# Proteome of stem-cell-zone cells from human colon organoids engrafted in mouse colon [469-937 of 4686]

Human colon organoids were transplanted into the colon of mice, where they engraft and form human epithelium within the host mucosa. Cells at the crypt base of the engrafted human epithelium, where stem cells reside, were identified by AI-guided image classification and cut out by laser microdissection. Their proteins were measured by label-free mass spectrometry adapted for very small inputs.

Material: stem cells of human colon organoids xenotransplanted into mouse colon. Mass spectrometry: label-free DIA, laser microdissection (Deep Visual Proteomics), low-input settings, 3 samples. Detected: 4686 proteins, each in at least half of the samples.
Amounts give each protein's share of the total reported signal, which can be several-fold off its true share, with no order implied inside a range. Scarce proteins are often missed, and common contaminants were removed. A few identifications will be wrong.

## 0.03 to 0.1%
• ABHD14B
• ACADM
• ACOT1
• ACP1
• ACTBL2
• AKR1A1
• AKR1D1
• ALYREF
• ANP32B
• ANXA3
• ANXA7
• ATP2A2
• ATP5MF
• ATP5PF
• CAPNS1
• CAPRIN1
• CAPZA2
• CAVIN1
• CHCHD3
• CORO1B
• CTTN
• DAD1
• DPT
• DYNLL1
• EFHD2
• EIF4A3
• EIF4B
• EIF4H
• EPRS1
• ESD
• FASN
• GSS
• H2AZ1/H2AZ2
• HLA-A
• HNRNPDL
• HPRT1
• HSD17B12
• ILF3
• ITGB4
• KHSRP
• LAP3
• LGALS7
• LGALS9
• LMAN1
• MAPK1
• MCM3
• MCM7
• MRPL12
• NASP
• NDUFA4
• NDUFA9
• NDUFB11
• PA2G4
• PAICS
• PCBD1
• PCK2
• PRDX4
• PRKDC
• PSMB6
• RAB10
• RPL24
• RPL27
• RPL31
• RPL34
• RPS10
• RPS21
• RPS6
• RTCB
• S100A8
• SARS2
• SCP2
• SDHB
• SEC24C
• SEC61A1
• SERPINB5
• SH3TC2
• SMAP1
• SMC4
• SND1
• SNRPD3
• SNU13
• SRCIN1
• SRSF1
• STT3A
• TALDO1
• TGFBI
• TLN1
• TM9SF2
• U2AF1
• U2SURP
• UBA1
• VTA1
• YWHAH

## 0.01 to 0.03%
• ABHD11
• ACAT2
• ACLY
• ACOT7
• ACSL5
• ACTR1A
• ADD1
• ADD3
• AFG3L2
• AHCYL1
• AIFM1
• ALDH18A1
• ALDH6A1
• ANXA1
• ANXA6
• AP1B1
• AP2A1
• APEX1
• API5
• APMAP
• APOE
• ARCN1
• ARFIP1
• ARPC1B
• ARPC5
• ASL
• ASPN
• ASS1
• ATIC
• ATP2A3
• ATP5F1EP2
• ATP6V1A
• ATP6V1B2
• AZGP1
• BANF1
• BCAS1
• BDH1
• BSG
• CAD
• CALD1
• CAND1
• CAPG
• CAPN2
• CAST
• CCL24
• CD44
• CDC37
• CDC42
• CDC42BPA
• CDK1
• CHCHD2P9/CHCHD2
• CIRBP
• CKB
• CLINT1
• CLTA
• CMBL
• CNN1
• CNN3
• COL12A1
• COL14A1
• COX6B1
• COX7A2L
• CPNE3
• CPSF6
• CRYZ
• CSE1L
• CSRP1
• CSTB
• CYCS
• CYFIP1
• DARS1
• DDB1
• DDX1
• DDX21
• DDX5
• DHTKD1
• DNPEP
• DYNLL2
• ECH1
• EHD1
• EIF2B1
• EIF2S1
• EIF3A
• EIF3B
• EIF3C
• EIF3D
• EIF3E
• EIF3F
• EIF3K
• EIF4G1
• EIF6
• ELAVL1
• EMILIN1
• EML4
• ENTPD6
• EPB41L2
• EPCAM
• EPPK1
• ERGIC1
• ERH
• ERLIN2
• ERP44
• FAM98B
• FAU
• FBL
• FBLN5
• FBP1
• FDPS
• FHL1
• FKBP1A
• FKBP2
• FN1
• FUBP3
• FXR1
• G3BP1
• GALNT7
• GLO1
• GLOD4
• GLRX3
• GOLGB1
• GOT1
• GPA33
• GPD2
• GPX1
• GRHPR
• GSR
• GSTO1
• H2AC21
• H2AX
• HDAC1
• HDHD3
• HDHD5
• HLA-B
• HMGB2
• HMGCL
• HNRNPA0
• HNRNPH1
• HNRNPUL2
• HP1BP3
• HSD11B2
• HSDL2
• HSPA2
• HSPA4
• HSPB1
• HSPG2
• HYOU1
• IARS1
• IARS2
• ILF2
• ISCA2
• ITGB1
• ITGB6
• ITPA
• IVD
• KIF5B
• LAD1
• LAMC1
• LAMP1
• LAMTOR4
• LANCL1
• LETM1
• LGALS3BP
• LIMA1
• LLGL2
• LONP1
• LPP
• LRBA
• LRRC47
• LSM3
• LSM8
• LSS
• LUZP1
• MAGT1
• MAL2
• MAPK3
• MAPRE1
• MAPRE2
• MARCKS
• MARS1
• MATR3
• MCM5
• MCU
• ME2
• MESD
• MPST
• MRPS27
• MRPS34
• MSN
• MTCH2
• MUC5B
• MYO1A
• MYO1C
• MYOF
• NAMPT
• NAP1L4
• NARS1
• NDRG2
• NDUFA10
• NDUFB10
• NDUFB4
• NDUFS2
• NDUFS3
• NDUFV1
• NDUFV2
• NIBAN2
• NIPSNAP1
• NNT
• NOP56
• NOP58
• NPLOC4
• NQO1
• NSF
• NUCKS1
• NUMA1
• NUP93
• OAT
• OGN
• OTUB1
• PACSIN2
• PADI2
• PAFAH1B1
• PARP1
• PCCA
• PCCB
• PCMT1
• PCNA
• PDCD4
• PDHB
• PDXK
• PFDN1
• PFKFB2
• PFKL
• PFKP
• PGM1
• PGM2
• PGRMC1
• PKP1
• PLGRKT
• PNPT1
• POLD1
• POR
• PPA2
• PPP1CA
• PPP2CA
• PRDM2
• PRELP
• PRIM1
• PRKCSH
• PRMT1
• PRPF19
• PRPF6
• PRPF8
• PSMA2
• PSMA3
• PSMA6
• PSMB4
• PSMC2
• PSMC3
• PSMC4
• PSMC5
• PSMC6
• PSMD11
• PSMD13
• PSMD14
• PSMD2
• PSPC1
• PTGR1
• QARS1
• QNG1
• RAB14
• RAB25
• RAB2A
• RAB6A
• RAD23B
• RALY
• RANBP1
• RARS1
• RBBP7
• RBM14
• RBM3
• RBM39
• RBM8A
• RNH1
• RNPEP
• RPL13A
• RPL28
• RPL3
• RPL30
• RPL35
• RPL36
• RPL38
• RPLP1
• RPS19
• RPS24
• RPS5
• RUVBL1
• RUVBL2
• SAR1A
• SAR1B
• SCARB2
• SEC22B
• SEC23IP
• SEC31A
• SEC61B
• SENP1
• SEPTIN2
• SEPTIN7
• SERBP1
• SF3B1
• SF3B2
• SF3B3
• SFXN3
• SH3BGRL3
• SLC25A1
• SLC25A6
• SLFN5
• SLIRP
• SNAPIN
• SNRNP200
• SNRPB
• SNRPB2
• SNRPD1
• SNRPE
• SNRPGP15/SNRPG
• SNX2
• SORD
• SPCS2
• SPCS3
• SRRT
• SRSF9
• SSB
• SSR4
• ST13
• STARD10
• STOML2
• STT3B
• SUCLG1
• SULT1A1
• SUMO1
• SUPT5H
• SURF4
• SYNCRIP
• TARDBP
• TARS1
• TBCA
• TCERG1
• TFG
• TICAM2
• TM9SF4
• TMED4
• TMPO
• TMX1
• TOMM40
• TOMM70
• TP53
• TP53I3
• TPPP3
• TUBB2A
• TWF1
• TXNDC17
• TXNL1
• TXNRD1
• U2AF2
• UAP1
• UBE2V2
• UGGT1
• UGP2
• UQCRB
• UQCRQ
• USP14
• USP7
• VAPA
• VARS1
• VAT1
• VDAC3
• VPS33B